**Gallus gallus Short chain dehydrogenase/reductase family 16C member 5(predicted) (SDR16C5)**

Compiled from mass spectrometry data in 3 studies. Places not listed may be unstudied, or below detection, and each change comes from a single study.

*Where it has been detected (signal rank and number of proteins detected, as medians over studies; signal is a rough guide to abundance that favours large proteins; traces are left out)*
- liver	#1100 of 5300 (1 study)
- bursa of Fabricius (Gallus gallus with Reticuloendotheliosis virus)	#3200 of 5600 (1 study)

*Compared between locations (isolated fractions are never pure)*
- Gallus gallus embryo cells | migrasomes (collagen) vs cell body | 2.1x higher (n=3)